Title: Rattus norvegicus Polb (DNA polymerase beta)

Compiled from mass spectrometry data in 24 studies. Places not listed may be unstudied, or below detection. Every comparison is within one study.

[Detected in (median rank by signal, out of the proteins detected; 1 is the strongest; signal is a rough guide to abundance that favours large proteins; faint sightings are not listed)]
* right atrium: rank 1900 of 5700 (1 study)
* NR8383 cells: rank 2000 of 6000 (1 study)
* INS-1 832/13 cells: rank 1500 of 3200 (1 study)
* PC12 cells: rank 1300 of 1900 (1 study)
* heart ventricle: rank 1400 of 2100 (1 study)
* testis: rank 2500 of 5600 (1 study)
* cardiomyocytes: rank 2200 of 4000 (1 study)
* INS-1E cells: rank 2800 of 6300 (2 studies, 1400 to 4200)
* left atrium: rank 2700 of 5600 (1 study)
* right ventricle: rank 2600 of 5300 (1 study)
* left ventricle: rank 2700 of 5400 (1 study)
* RCS cells: rank 2200 of 3400 (1 study)
* lateral septum: rank 2300 of 3800 (1 study)
* R28 cells: rank 2600 of 4200 (1 study)
* INS-1 cells: rank 2900 of 5000 (1 study)
* cultured neuronal cells: rank 3500 of 6300 (1 study)
* kidney tubules: rank 3700 of 5900 (1 study)
* kidney: rank 4200 of 7600 (2 studies, 4100 to 4300)
* bone marrow mesenchymal stromal cells: rank 4300 of 7300 (1 study)
* hippocampus: rank 4500 of 7300 (2 studies, 3500 to 5600)
* heart: rank 4600 of 6700 (1 study)
* heart primordium: rank 4800 of 7200 (1 study)

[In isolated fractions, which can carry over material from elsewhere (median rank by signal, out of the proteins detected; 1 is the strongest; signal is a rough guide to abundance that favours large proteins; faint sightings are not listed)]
* forebrain, nucleus: rank 220 of 850 (1 study)
* INS-1E cells, membranes: rank 2500 of 9300 (1 study)

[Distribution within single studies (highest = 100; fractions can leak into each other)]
* fractions of INS-1E cells: membranes 100, nucleus 56, whole 48, cytoplasm 16

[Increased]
* 3 days of differentiation vs undifferentiated myoblasts [membrane-enriched fraction of rat L6 myoblast cell line differentiated into myotubes]: 1.4× (n=3)
* 7-day myotubes vs undifferentiated myoblasts [membrane-enriched fraction of rat L6 myoblast cell line differentiated into myotubes]: 1.4× (n=3)

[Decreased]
* ATG5 knockout vs wild type [rat PC12 cells (total cell lysate)]: 1.6× (n=3)

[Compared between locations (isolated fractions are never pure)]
* cytoplasm vs total lysate [Rattus norvegicus INS-1E cells]: 3.6× lower (n=3)
* membrane fraction vs total lysate [Rattus norvegicus INS-1E cells]: 1.7× higher (n=3)
* right atrium vs right ventricle [heart tissue of rats]: 2× higher (n=3)
* testis vs kidney [Rattus norvegicus]: 2.4× higher (n=4)